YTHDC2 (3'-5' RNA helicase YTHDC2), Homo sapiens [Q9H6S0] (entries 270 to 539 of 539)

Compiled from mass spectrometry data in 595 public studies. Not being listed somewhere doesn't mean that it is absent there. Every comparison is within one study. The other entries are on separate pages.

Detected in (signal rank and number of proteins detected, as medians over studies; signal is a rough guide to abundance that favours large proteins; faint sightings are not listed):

prostate cancer cells; rank 4300 of 9600 (1 study)
metastatic pancreatic ductal adenocarcinoma tumor; rank 3600 of 7000 (1 study)
lymphoma cell lines; rank 4200 of 9100 (1 study)
lung; rank 4300 of 9800 (2 studies, 4000 to 4600)
EGI-1 cells; rank 3300 of 5800 (1 study)
memory T cells; rank 3200 of 5500 (1 study)
cancer-associated fibroblasts; rank 3600 of 6700 (2 studies, 2900 to 4200)
OVSAHO cells; rank 3100 of 5000 (1 study)
KM12C cells; rank 3600 of 6800 (1 study)
colon organoids; rank 3200 of 5400 (2 studies, 1700 to 4800)
U-87 MG cells; rank 3900 of 7900 (2 studies, 3200 to 4700)
SK-N-BE(2) cells (Homo sapiens with Human alphaherpesvirus 3); rank 3300 of 5600 (1 study)
OCI-AML5 cells; rank 3400 of 5900 (1 study)
N/TERT keratinocytes; rank 3000 of 4700 (1 study)
HUVEC; rank 3800 of 7500 (4 studies, 3300 to 4400)
H1299 cells; rank 3900 of 7500 (2 studies, 3500 to 4200)
Caco-2 cells; rank 3700 of 7100 (2 studies, 2800 to 4600)
naive pluripotent stem cells; rank 2900 of 4300 (1 study)
luminal progenitor cells; rank 3400 of 5800 (1 study)
neural stem cells; rank 4100 of 8400 (2 studies, 3600 to 4600)
A375 cells; rank 3700 of 6800 (7 studies, 840 to 4800)
melanoma; rank 3900 of 7400 (2 studies, 3800 to 3900)
fibroblasts (Homo sapiens with Human betaherpesvirus 5); rank 3700 of 6900 (1 study)
endothelial cells; rank 3000 of 4300 (1 study)
craniopharyngioma; rank 3300 of 5300 (1 study)
SKM-1 cells; rank 3500 of 6000 (1 study)
ML-2 cells; rank 3400 of 5800 (1 study)
umbilical vein endothelial cells; rank 3500 of 5900 (3 studies, 3000 to 3500)
A673 cells; rank 3500 of 5900 (2 studies, 3100 to 3900)
pancreatic stroma; rank 3300 of 5300 (1 study)
medulloblastoma; rank 4100 of 8200 (1 study)
HMC3 cells; rank 4100 of 8100 (2 studies, 3200 to 5000)
SK-N-BE(2)-C cells; rank 3100 of 4700 (1 study)
ES-2 cells; rank 3200 of 4800 (1 study)
IMR-90 cells; rank 4000 of 7500 (1 study)
medulloblastoma tumor; rank 4200 of 8300 (1 study)
valve interstitial cells; rank 4000 of 7600 (1 study)
IGROV1 cells; rank 3300 of 5200 (1 study)
lung microvascular endothelial cells; rank 3100 of 4600 (1 study)
exocrine pancreas; rank 3800 of 6700 (1 study)
HFFF-TERT fibroblasts (Homo sapiens with human cytomegalovirus); rank 3500 of 5800 (1 study)
BT40 cells; rank 3200 of 4600 (1 study)
lentoid bodies; rank 4300 of 8700 (1 study)
OCI-AML2 cells; rank 3600 of 6100 (1 study)
naive T cells; rank 3400 of 5400 (1 study)
dermal fibroblasts; rank 3700 of 6100 (4 studies, 3400 to 4300)
OV81.2 cells; rank 4000 of 7200 (1 study)
OCI-AML3 cells; rank 3600 of 6000 (1 study)
KG-1a cells; rank 3600 of 6000 (1 study)
Caco-2 cells (Homo sapiens with Severe acute respiratory syndrome coronavirus 2); rank 3700 of 6300 (2 studies, 2700 to 4700)
ME-1 cells; rank 3600 of 5800 (1 study)
Calu-3 cells (Homo sapiens with Severe acute respiratory syndrome coronavirus 2); rank 4000 of 7400 (3 studies, 2300 to 4300)
cardiac endothelial cells; rank 4300 of 8400 (1 study)
aortic endothelial cells; rank 4400 of 8600 (1 study)
prefrontal cortex; rank 4400 of 8500 (1 study)
pancreatic islets; rank 3900 of 6900 (1 study)
bronchial epithelial cells; rank 3500 of 5500 (1 study)
UT-7 cells; rank 3600 of 5900 (1 study)
T-ALL cells; rank 4100 of 7500 (1 study)
H4 cells; rank 3400 of 5100 (1 study)
jejunal enteroids; rank 3900 of 6700 (1 study)
lung endothelial cells; rank 4400 of 8500 (1 study)
CD34+ hematopoietic stem/progenitor cells; rank 4000 of 7000 (1 study)
KG-1 cells; rank 3700 of 6000 (1 study)
kidney; rank 3800 of 6400 (1 study)
intestinal organoid monolayers (Homo sapiens with microbial community); rank 3800 of 6300 (1 study)
WM239A cells; rank 4100 of 7200 (1 study)
skin; rank 3500 of 5400 (1 study)
iPSC-derived endothelial cells; rank 3900 of 6700 (1 study)
enteroids; rank 3800 of 6300 (1 study)
SW1463 cells; rank 4500 of 8600 (1 study)
NIH:OVCAR-3 cells; rank 3400 of 4900 (1 study)
brain endothelial cells; rank 4500 of 8500 (1 study)
retinal pigment epithelium; rank 4100 of 7100 (1 study)
HT-29 cells; rank 4500 of 8300 (4 studies, 1500 to 4800)
BJ-5ta cells; rank 3900 of 6400 (1 study)
synovial fibroblasts; rank 3800 of 6000 (1 study)
A549-ACE2 cells (Homo sapiens with Severe acute respiratory syndrome-related coronavirus); rank 3700 of 5700 (1 study)
CaOV3 cells; rank 3500 of 5000 (1 study)
PANC-1 cells; rank 4200 of 7200 (4 studies, 2300 to 5000)
iPSC-derived neurons; rank 4400 of 8100 (3 studies, 3200 to 5700)
kidney endothelial cells; rank 4500 of 8500 (1 study)
iPSC-derived astrocytes (Homo sapiens with JC polyomavirus); rank 4300 of 7600 (1 study)
Mono-Mac-6 cells; rank 3800 of 6000 (1 study)
cerebral organoids; rank 3900 of 6100 (2 studies, 3700 to 4000)
HEL92.1.7 cells; rank 3800 of 5800 (1 study)
cholangiocytes; rank 4300 of 7500 (1 study)
bronchial epithelial cells (Homo sapiens with Severe acute respiratory syndrome-related coronavirus); rank 3700 of 5400 (1 study)
Calu-3 cells; rank 4300 of 7400 (2 studies, 4000 to 4600)
bone marrow mesenchymal stromal cells; rank 3800 of 5800 (1 study)
placenta barrier model; rank 4200 of 7000 (1 study)
hepatic stellate cells; rank 4000 of 6400 (1 study)
articular chondrocytes; rank 4300 of 7200 (1 study)
SU.86.86 cells; rank 4500 of 7900 (1 study)
JeKo-1 cells; rank 3800 of 5500 (1 study)
stem cell-derived cerebral organoids; rank 3800 of 5600 (1 study)
exocrine pancreas parenchyma; rank 3900 of 5900 (1 study)
liver metastasis; rank 4200 of 7000 (1 study)
PEO1 cells; rank 4000 of 6300 (1 study)
bronchial epithelial cells (Homo sapiens with Severe acute respiratory syndrome coronavirus 2); rank 3700 of 5400 (1 study)
white matter; rank 4200 of 6900 (1 study)
pancreas; rank 4000 of 6200 (3 studies, 3100 to 4300)
cultured adipocytes; rank 4000 of 6000 (1 study)
blood outgrowth endothelial cells; rank 4700 of 8300 (1 study)
lung adenocarcinoma cells; rank 4400 of 7100 (2 studies, 3600 to 5200)
neural progenitor cells; rank 4600 of 7500 (2 studies, 4200 to 4900)
monocyte-derived macrophages; rank 4000 of 5800 (1 study)
ovarian tumor; rank 4800 of 8100 (2 studies, 4800 to 4900)
colon goblet cells; rank 4400 of 6800 (1 study)
A-498 cells; rank 4600 of 7400 (1 study)
SW1990 cells; rank 4500 of 7000 (1 study)
CD8+ CAR-T cells; rank 4300 of 6400 (1 study)
breast; rank 4400 of 6600 (2 studies, 3800 to 5000)
OV231 cells; rank 4600 of 7200 (1 study)
gastric cancer cell lines; rank 4800 of 7500 (1 study)
transplanted colon organoids; rank 4500 of 6700 (1 study)
MCF7 and T47D cells; rank 4800 of 7400 (1 study)
kidney tubulointerstitium; rank 4600 of 6800 (1 study)
iPSC-derived retinal pigment epithelium; rank 5000 of 7600 (1 study)
TT cells; rank 5300 of 8100 (1 study)
MD55A3 cells; rank 5300 of 7700 (1 study)

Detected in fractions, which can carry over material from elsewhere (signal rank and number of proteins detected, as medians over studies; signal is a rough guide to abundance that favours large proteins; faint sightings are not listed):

H1299 cells, nuclear inclusions; rank 510 of 3300 (1 study)
fibroblasts, organelles (Homo sapiens with Murine respirovirus); rank 970 of 6700 (1 study)
fibroblasts, organelles; rank 990 of 6700 (1 study)
HEK293F cells, sucrose cushion pellet; rank 560 of 2000 (1 study)
MDS-L cells, nucleus; rank 690 of 2400 (1 study)
HEK293 cells, chromatin; rank 970 of 4500 (1 study)
HEK293T cells, extracellular vesicles; rank 1000 of 4200 (1 study)
HEK293T cells, REEP5-positive ER membrane vesicles; rank 1000 of 3700 (1 study)
fibroblasts, cytosol; rank 1500 of 6100 (1 study)
fibroblasts, cytosol (Homo sapiens with Murine respirovirus); rank 1500 of 5900 (1 study)
HEK293T cells, microsomes; rank 1700 of 6400 (1 study)
naive pluripotent stem cells, chromatin; rank 1600 of 5600 (1 study)
Huh7 cells, cytoplasm; rank 1600 of 5700 (1 study)
metastatic melanoma tissue, extracellular vesicles; rank 1700 of 6000 (1 study)

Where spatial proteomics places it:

nucleus (UniProt gives cytoplasm and perinuclear region); U2OS cells, NCI-H1975 cells, NCI-H2009 cells, Flp-In 293 cells, CFBE41o- cells
high-density nucleosol, including ribosome; HCC827 cells, MCF7 cells, NCI-H322 cells, U251 cells

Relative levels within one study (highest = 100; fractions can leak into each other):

HCC1954 cells 100, HCC1569 cells 77, SK-BR-3 cells 66, LCC2 cells 59, down to MCF7 cells 49
T47D cells 100, CAL-51 cells 87, HCC1419 cells 82, MDA-MB-157 cells 74, down to HCC1143 cells 54
HCC2157 cells 100, MDA-MB-468 cells 75, SUM185PE cells 70, MDA-MB-231 cells 65, down to HCC1937 cells 45
induced pluripotent stem cells 100, HT-29 cells 75, RKO cells 50
PLB-985 cells 100, SD-1 cells 95, Kasumi-1 cells 92, RS4;11 cells 85, down to MM6 cells 36
SK-MEL-1 cells 100, SH-4 cells 77, G-361 cells 61, SK-MEL-3 cells 57, down to RPMI-7951 cells 38
COR-L24 cells 100, KYSE-270 cells 61, SU.86.86 cells 35, TT cells 25
HEK293T cells 100, CAL-33 cells 65, SK-N-AS cells 47, Jurkat cells 38
white adipose tissue 100, stromal vascular fraction 75, adipocytes 23
HEK293T cells 100, HCT116 cells 69, RPE1 cells 45, U2OS cells 40
HLE cells 100, HuH-1 cells 87, HLF cells 81, PLC/PRF/5 cells 72, down to PH5CH hepatocytes 36
SK-MEL-2 cells 100, LPS141 cells 92, NCI-H1975 cells 76, A431 cells 74, down to MCF7 cells 34
MIA PaCa-2 cells 100, HPAC cells 74, AsPC-1 cells 53, Panc 10.05 cells 49, down to SW1990 cells 12
HEK293 cells 100, LNCaP cells 66, GAMG cells 44, Jurkat cells 41, down to MCF7 cells 12
HLE cells 100, HuH-1 cells 87, HLF cells 80, PLC/PRF/5 cells 72, down to PH5CH cells 36
fractions of blood plasma: depleted of abundant proteins 100
fractions of HEK293T cells: microsomes 100, whole 67, SEC61b-positive ER membrane vesicles 54

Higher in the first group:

polychromatophilic stage vs late basophilic stage [FACS-sorted erythroid cells from in vitro differentiation of human CD34+ hematopoietic stem and progenitor cells]: 1.7-fold (n=4)
25 µM mitragynine (24 h) vs DMSO vehicle [human HT-29 colorectal adenocarcinoma cells]: 1.7-fold (n=5)
JC polyomavirus infection (day 21) vs mock infection [small extracellular vesicles from the supernatant of human iPSC-derived astrocytes]: quantified only in JCPyV D21 (n=4)
passage 0 vs day 17 of differentiation [human induced pluripotent stem cells differentiated into keratinocytes in culture]: 1.5-fold (n=5)
hepatocellular carcinoma tumor vs adjacent non-tumor tissue [liver tissue from patients with hepatocellular carcinoma]: 2.1-fold (n=124)
48 h after enzymatic dissociation vs undissociated monolayer [human induced pluripotent stem cell-derived retinal pigment epithelium monolayers]: 1.7-fold (n=3)
Semliki Forest virus infection vs mock [human THP-1 cells]: 1.5-fold (n=4)

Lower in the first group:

BRAF-inhibitor-resistant A375R vs parental A375, both DMSO-treated [BRAF-inhibitor-resistant human A375R melanoma cells selected with PLX4032 vs human A375 melanoma cells]: 1.5-fold (n=4)
day 25 vs day 0 of differentiation [human cerebral organoids derived from stem cells]: 1.7-fold (n=4)
day 43 vs day 0 of differentiation [human cerebral organoids derived from stem cells]: 1.9-fold (n=4)
day 70 vs day 0 of differentiation [human cerebral organoids derived from stem cells]: 2.3-fold (n=4)
day 120 vs day 0 of differentiation [human cerebral organoids derived from stem cells]: 2.3-fold (n=4)
cortical organoids (IDMA medium) vs undifferentiated iPSCs [10-week cortical organoids differentiated from human induced pluripotent stem cells vs human induced pluripotent stem cells (UCLiOO017-A-1 line)]: 33-fold (n=3)
cortical organoids (BrainPhys medium) vs undifferentiated iPSCs [10-week cortical organoids differentiated from human induced pluripotent stem cells vs human induced pluripotent stem cells (UCLiOO017-A-1 line)]: 39-fold (n=3)
STM METTL3 inhibitor vs DMSO [cultured human cells]: 1.5-fold (n=4)
embryoid bodies vs iPSCs [embryoid bodies differentiated from human hi12 iPSCs vs human hi12 induced pluripotent stem cells]: 1.4-fold (n=3)
embryoid body differentiation vs undifferentiated stem cells [embryoid bodies differentiated from human H9 embryonic stem cells vs human H9 embryonic stem cells]: 1.3-fold (n=3)
neoplastic parenchyma vs histologically healthy acinar parenchyma [microdissected parenchymal regions of pancreas from pancreatic ductal adenocarcinoma patients]: 2.6-fold (n=9)
IFNα2a vs untreated, in USP18 knockout [human HAP1 cells]: 1.9-fold (n=3)
chronic heat stress 39 °C for 1 day vs 37 °C, wild type [human HEK293T cells]: 1.9-fold (n=3)
chronic heat stress 39 °C for 4 days vs 37 °C, wild type [human HEK293T cells]: 2.1-fold (n=3)
chronic heat stress 39 °C for 1 day vs 37 °C, Hsp90α knockout [human HEK293T cells]: 1.6-fold (n=3)
chronic heat stress 39 °C for 4 days vs 37 °C, Hsp90α knockout [human HEK293T cells]: 3-fold (n=3)
chronic heat stress 39 °C for 4 days vs 37 °C, Hsp90β knockout [human HEK293T cells]: 2.2-fold (n=3)
simvastatin (25 µM, 48 h) vs vehicle control [human HepG2 cells]: quantified only in control (n=3, technical repeats)
testosterone, follistatin and myokine cocktail combined vs untreated [human embryonic stem cell-derived skeletal muscle myotubes (GENEA016 line) differentiated in culture]: 1.8-fold (n=3)
follistatin vs untreated [human embryonic stem cell-derived skeletal muscle myotubes (GENEA016 line) differentiated in culture]: 1.6-fold (n=3)
narciclasine (24 h) vs DMSO [human HMC3 microglial cells]: 2.2-fold (n=3)
10 µM DUBTAC A1 (48 h) vs DMSO [human Huh7 cells]: 2.2-fold (n=3)
DMAG-17 (3 days) vs untreated [proliferative early-passage human IMR90 lung fibroblasts]: 1.6-fold (n=3)
Ngn2-induced neurons (18 days) vs hiPSCs [human hiPSC-derived Ngn2-induced neurons vs human hiPSCs]: 3.6-fold (n=2)
day 2 vs day 0 of neuronal differentiation [H9 human embryonic stem cells differentiating into induced neurons by NGN2 induction]: 1.4-fold (n=2)
day 4 vs day 0 of neuronal differentiation [H9 human embryonic stem cells differentiating into induced neurons by NGN2 induction]: 1.8-fold (n=2)
day 6 vs day 0 of neuronal differentiation [H9 human embryonic stem cells differentiating into induced neurons by NGN2 induction]: 2.4-fold (n=2)
day 8 vs day 0 of neuronal differentiation [H9 human embryonic stem cells differentiating into induced neurons by NGN2 induction]: 2.7-fold (n=2); this study has 2 more such comparisons
day 7 of neuronal induction vs undifferentiated iPSCs [human iPSC-derived cells carrying doxycycline-inducible NGN2, cultured feeder-free]: 2.5-fold (n=3)
day 14 of neuronal induction vs undifferentiated iPSCs [human iPSC-derived cells carrying doxycycline-inducible NGN2, cultured feeder-free]: 2.3-fold (n=3)
day 60 vs day 5 of maturation, wild type [human iPSC-derived cardiomyocytes]: 3.7-fold (n=3)
day 17 of differentiation vs day 0 [human induced pluripotent stem cells differentiated into keratinocytes in culture]: 2.1-fold (n=5)
day 3 of neuronal differentiation vs undifferentiated iPSCs [human KOLF2.1J iPSCs differentiated into neurons in culture]: 1.5-fold (n=5)
day 7 of neuronal differentiation vs undifferentiated iPSCs [human KOLF2.1J iPSCs differentiated into neurons in culture]: 3.3-fold (n=5)
day 10 of neuronal differentiation vs undifferentiated iPSCs [human KOLF2.1J iPSCs differentiated into neurons in culture]: 3.5-fold (n=5)
day 14 of neuronal differentiation vs undifferentiated iPSCs [human KOLF2.1J iPSCs differentiated into neurons in culture]: 4.8-fold (n=5); this study has 2 more such comparisons
day 7 of differentiation vs day 0 iPSCs [human Ff-I01 iPSCs differentiated into hepatocyte-like cells in 2D culture]: 1.8-fold (n=3)
day 9 of differentiation vs day 0 iPSCs [human Ff-I01 iPSCs differentiated into hepatocyte-like cells in 2D culture]: 1.8-fold (n=3)
day 11 of differentiation vs day 0 iPSCs [human Ff-I01 iPSCs differentiated into hepatocyte-like cells in 2D culture]: 1.8-fold (n=3)
day 13 of differentiation vs day 0 iPSCs [human Ff-I01 iPSCs differentiated into hepatocyte-like cells in 2D culture]: 2-fold (n=3)
day 17 of differentiation vs day 0 iPSCs [human Ff-I01 iPSCs differentiated into hepatocyte-like cells in 2D culture]: 2-fold (n=2)
apical-out suspension culture vs Matrigel culture, both in differentiation medium for 6 days [human jejunal enteroids derived from adult stem cells]: 1.9-fold (n=4)
chronic BRAF-inhibitor resistant vs parental, both DMSO-treated [human K029A melanoma cells]: 1.3-fold (n=3)
PMA vs untreated, in SNORD98-inactivated cells [human K562 cells with SNORD98 gene inactivated]: 1.6-fold (n=4)
PMA vs untreated, in SNORD91A-inactivated cells [human K562 cells with SNORD91A gene inactivated]: 1.5-fold (n=4)
day 120 vs day 40 in hSYN1::dTomato+ neurons [hSYN1::dTomato-positive cells FACS-sorted from telencephalic organoids grown from human H9 dual reporter stem cells]: 1.6-fold (n=3)
EZH2 inhibitor vs DMSO [human OCI-Ly18 diffuse large B cell lymphoma cells]: 1.6-fold (n=4)
long-term zinc treatment vs untreated [human PC-3 prostate cancer cells]: 2.6-fold (n=3)
PC3 prostate cancer cells vs benign RWPE-1 cells, both in MEM [human PC3 prostate cancer cells vs human RWPE-1 benign prostate epithelial cells]: 1.5-fold (n=3)
day 3 vs day 0 of neuronal induction, 2D culture [human ReNcell neural stem cells differentiated into neurons]: 1.3-fold (n=2)
day 8 vs day 0 of neuronal induction, 2D culture [human ReNcell neural stem cells differentiated into neurons]: 1.7-fold (n=2)
day 18 vs day 0 of neuronal induction, 2D culture [human ReNcell neural stem cells differentiated into neurons]: 1.9-fold (n=2)
enlarged cells vs contact-inhibited cells, both in palbociclib for 6 days [human RPE1 cells arrested in G1 with palbociclib]: 1.3-fold (n=3)
retinoic acid then retinoic acid plus TPA in 10% FBS for 6 days vs undifferentiated [human SH-SY5Y neuroblastoma cells]: 2.4-fold (n=3)
MZ1-resistant vs parental [human SUM159 breast cancer cells]: 1.6-fold (n=4)
Sertoli cell only syndrome vs obstructive azoospermia with normal spermatogenesis [formalin-fixed paraffin-embedded testis biopsies from men with azoospermia]: 1.6-fold (n=9)

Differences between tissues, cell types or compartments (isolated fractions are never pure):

primary adipocytes vs stromal vascular fraction [Homo sapiens]: 2.5-fold lower (n=7)
membrane/organelle fraction vs cytosol, resting cells [Homo sapiens CD4+ T cells]: 1.9-fold lower (n=3)
nucleus vs cytoplasm in mock-infected cells [Homo sapiens cultured cells]: 1.6-fold higher (n=4)
fibroblasts vs iPSCs [Homo sapiens]: 1.7-fold lower (n=3)
microsomes vs cell lysate [human HEK293T cells expressing cleavable epitope-tagged SEC61b]: 1.5-fold higher (n=3)
HLE cells vs PH5CH hepatocytes [Homo sapiens]: 2.5-fold higher (n=3)
HT-29 cells vs iPSCs [Homo sapiens]: 1.3-fold lower (n=3)
hiPS cells vs HEK293 cells, both carrying inducible KRAB-dCas9 [Homo sapiens]: 1.8-fold lower (n=3)
RKO cells vs iPSCs [Homo sapiens]: 2-fold lower (n=3)

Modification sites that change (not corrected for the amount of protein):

S1089 phosphorylation (Q9H6S0): CRP-XL (10 µg/ml, 5 min) vs resting [washed blood platelets from healthy adult volunteers]: 1.3-fold lower (n=5)
S1090 phosphorylation (Q9H6S0): DYRK1B-SFB overexpression (doxycycline, 36 h) vs DYRK1B control line [human RPE1 epithelial cells]: 1.3-fold lower (n=2)
S1090 phosphorylation (Q9H6S0): LB-100 (4 µM, 12 h) vs untreated [human SW-480 colorectal adenocarcinoma cells]: 2.5-fold lower (n=4)
S1090 phosphorylation (Q9H6S0): MRTX1257 (72 h) vs DMSO [human SW837 colorectal cancer cells]: 1.5-fold lower (n=4)
S1183 phosphorylation (Q9H6S0): 30 min anti-IgM stimulation vs unstimulated, both with DMSO solvent [human BL-2 Burkitt lymphoma cells]: 1.8-fold higher (n=2)
S1183 phosphorylation (Q9H6S0): 10% serum (10 min) vs untreated [human BT-474 cells]: 1.9-fold higher (n=4)
S1183 phosphorylation (Q9H6S0): 10% serum (10 min) vs untreated [human cardiac myocytes (HCM) in culture]: 3.1-fold higher (n=4)
S1184 phosphorylation (Q9H6S0): 10% serum (10 min) vs untreated [human HaCaT cells]: 28-fold higher (n=4)
S1191 phosphorylation (Q9H6S0): 10% serum (10 min) vs untreated [human HaCaT cells]: 36-fold higher (n=4)
S1192 phosphorylation (Q9H6S0): 10% serum (10 min) vs untreated [human HaCaT cells]: 4.9-fold higher (n=4)
S1198 phosphorylation (Q9H6S0): 30 min anti-IgM stimulation vs unstimulated, both with DMSO solvent [human BL-2 Burkitt lymphoma cells]: 3.5-fold higher (n=2)
S1201 phosphorylation (Q9H6S0): 30 min anti-IgM stimulation vs unstimulated, both with DMSO solvent [human BL-2 Burkitt lymphoma cells]: 2.9-fold higher (n=2)
S1202 phosphorylation (Q9H6S0): 30 min anti-IgM stimulation vs unstimulated, both with DMSO solvent [human BL-2 Burkitt lymphoma cells]: 3.4-fold higher (n=2)
S1202 phosphorylation (Q9H6S0): bFGF (50 ng/ml, 5 min) vs PBS, both with DMSO pretreatment [human D425 medulloblastoma cells]: 1.4-fold higher (n=3)
S1202 phosphorylation (Q9H6S0): bFGF (50 ng/ml, 5 min) vs PBS, both with Prostetin pretreatment [human D425 medulloblastoma cells]: 1.5-fold higher (n=3)
S1202 phosphorylation (Q9H6S0): 10% serum (10 min) vs untreated [human DLD-1 cells]: 19-fold higher (n=4)
S1202 phosphorylation (Q9H6S0): MRTX1257 (72 h) vs DMSO [human NCI-H358 lung cancer cells]: 1.6-fold lower (n=4)
S1202 phosphorylation (Q9H6S0): 10% serum (10 min) vs untreated [human HaCaT cells]: 27-fold higher (n=4)
S1202 phosphorylation (Q9H6S0): EGF 5 nM (10 min) vs unstimulated in TAMR cells [human MCF7 breast cancer cells]: 25-fold higher (n=3)
S1202 phosphorylation (Q9H6S0): LB-100 (4 µM, 12 h) vs untreated [human SW-480 colorectal adenocarcinoma cells]: 1.8-fold higher (n=4)
S1202 phosphorylation (Q9H6S0): MRTX1257 (24 h) vs DMSO [human SW837 colorectal cancer cells]: 1.6-fold lower (n=4)
S1208 phosphorylation (Q9H6S0): 30 min anti-IgM stimulation vs unstimulated, both with DMSO solvent [human BL-2 Burkitt lymphoma cells]: 2.3-fold higher (n=2)
S1221 phosphorylation (Q9H6S0): 10% serum (10 min) vs untreated [human HaCaT cells]: 120-fold lower (n=4)
S1221 phosphorylation (Q9H6S0): 10% serum (10 min) vs untreated [human HepG2 cells]: 39-fold lower (n=4)
S1221 phosphorylation (Q9H6S0): LB-100 (4 µM, 12 h) vs untreated [human SW-480 colorectal adenocarcinoma cells]: 1.9-fold higher (n=4)
S1221 phosphorylation (Q9H6S0): 10 µM L41 (72 h) vs untreated [human U251 glioblastoma cells]: 2.4-fold lower (n=4)
S1221 phosphorylation (Q9H6S0): 10 µM ALGERNON (72 h) vs untreated [human U251 glioblastoma cells]: 1.8-fold lower (n=4)
S1223 phosphorylation (Q9H6S0): SARS-CoV-2 infection (24 h) vs mock [human A549-ACE2 cells]: 1.7-fold lower (n=3)
S1223 phosphorylation (Q9H6S0): LB-100 (4 µM, 12 h) vs untreated [human SW-480 colorectal adenocarcinoma cells]: 2.4-fold higher (n=4)
S1223 phosphorylation (Q9H6S0): 10 µM L41 (72 h) vs untreated [human U251 glioblastoma cells]: 2.5-fold lower (n=4)
S1263 phosphorylation (Q9H6S0): 30 min anti-IgM stimulation vs unstimulated, both with DMSO solvent [human BL-2 Burkitt lymphoma cells]: 1.6-fold lower (n=2)
S1263 phosphorylation (Q9H6S0): 10% serum (10 min) vs untreated [human ML-1 cells]: 7.8-fold lower (n=4)
S1263 phosphorylation (Q9H6S0): cisplatin for 24 h vs untreated, V5-CT45 cells [human OVCAR5 ovarian cancer cells]: quantified only in CT45 cisplatin 24h (n=4)
S1263 phosphorylation (Q9H6S0): DYRK1B-SFB overexpression (doxycycline, 36 h) vs DYRK1B control line [human RPE1 epithelial cells]: 1.5-fold higher (n=2)
S1263 phosphorylation (Q9H6S0): MRTX1257 (72 h) vs DMSO [human SW837 colorectal cancer cells]: 1.5-fold higher (n=4)
S1267 phosphorylation (Q9H6S0): cisplatin for 24 h vs untreated, V5 control cells [human OVCAR5 ovarian cancer cells]: quantified only in V5 cisplatin 24h (n=4)
S1267 phosphorylation (Q9H6S0): DYRK1B-SFB overexpression (doxycycline, 36 h) vs DYRK1B control line [human RPE1 epithelial cells]: 1.7-fold higher (n=2)
S1267 phosphorylation (Q9H6S0): DYRK1A(WT)-SFB overexpression vs parental [human RPE-1 retinal pigment epithelial cells]: 1.8-fold higher (n=4)
S1267 phosphorylation (Q9H6S0): kinase-dead DYRK1A(K188R)-SFB vs wild-type DYRK1A-SFB overexpression [human RPE-1 retinal pigment epithelial cells]: 2.2-fold lower (n=4)
S1279 phosphorylation (Q9H6S0): DYRK1B-SFB overexpression (doxycycline, 36 h) vs DYRK1B control line [human RPE1 epithelial cells]: 1.9-fold higher (n=2)
S23 phosphorylation (Q9H6S0): 10% serum (10 min) vs untreated [human HaCaT cells]: 2.3-fold lower (n=4)
S8 phosphorylation (Q9H6S0): DYRK1B-SFB overexpression (doxycycline, 36 h) vs DYRK1B control line [human RPE1 epithelial cells]: 1.7-fold lower (n=2)
Y1261 phosphorylation (Q9H6S0): 10% serum (10 min) vs untreated [human DLD-1 cells]: 5.5-fold lower (n=4)
Y1261 phosphorylation (Q9H6S0): 10% serum (10 min) vs untreated [human ML-1 cells]: 3.8-fold lower (n=4)